# FBA3 Fructose-bisphosphate aldolase, Solanum lycopersicum

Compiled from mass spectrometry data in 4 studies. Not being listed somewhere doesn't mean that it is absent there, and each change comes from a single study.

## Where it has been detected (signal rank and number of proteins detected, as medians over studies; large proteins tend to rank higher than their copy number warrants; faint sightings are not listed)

- leaf; #22 of 2100 (1 study)
- stamen; #180 of 2100 (1 study)

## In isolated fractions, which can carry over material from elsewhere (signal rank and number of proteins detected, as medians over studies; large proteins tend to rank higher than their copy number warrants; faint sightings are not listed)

- phloem exudate; #140 of 1900 (1 study)
- leaf, apoplast; #81 of 520 (1 study)